NPTN, Neuroplastin, Chlorocebus sabaeus [A0A0D9RNH4]

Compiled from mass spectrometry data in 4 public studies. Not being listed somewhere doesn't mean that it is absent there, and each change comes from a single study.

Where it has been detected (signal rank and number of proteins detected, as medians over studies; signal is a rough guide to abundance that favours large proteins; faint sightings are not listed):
- COS-7 cells: no. 920 of 7900 (1 study)
- Vero E6 cells: no. 2100 of 5100 (2 studies, 1600 to 2700)
- Vero E6 cells (Chlorocebus sabaeus with Severe acute respiratory syndrome coronavirus 2): no. 2100 of 4400 (3 studies, 1800 to 2800)